== Uncharacterized protein (CAB39L) in Gallus gallus ==

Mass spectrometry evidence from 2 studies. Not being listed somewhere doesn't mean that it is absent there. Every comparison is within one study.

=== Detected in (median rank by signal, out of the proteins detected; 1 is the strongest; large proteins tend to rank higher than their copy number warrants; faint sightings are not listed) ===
• brain | rank 4200 of 6300 (1 study)

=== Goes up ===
• day 15 vs day 1 of chondrogenic culture [chondrogenic micromass cultures from chicken embryonic limb bud chondroprogenitor cells]: 3.3× (n=3)
• day 6 vs day 1 of chondrogenic culture [chondrogenic micromass cultures from chicken embryonic limb bud chondroprogenitor cells]: 3.5× (n=3)